**Anln – Anillin isoform X2 in Mesocricetus auratus [A0A1U8C5S3]**

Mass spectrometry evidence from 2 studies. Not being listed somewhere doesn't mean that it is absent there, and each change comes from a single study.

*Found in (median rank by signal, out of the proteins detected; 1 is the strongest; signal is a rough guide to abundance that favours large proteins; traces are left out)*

- BHK-21 cells | #1000 of 7000 (1 study)
- inferior colliculus | #1700 of 5000 (1 study)

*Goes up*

- 4 °C cold exposure vs 37 °C [hamster BHK-21 fibroblast cells]: 2.1x (n=4)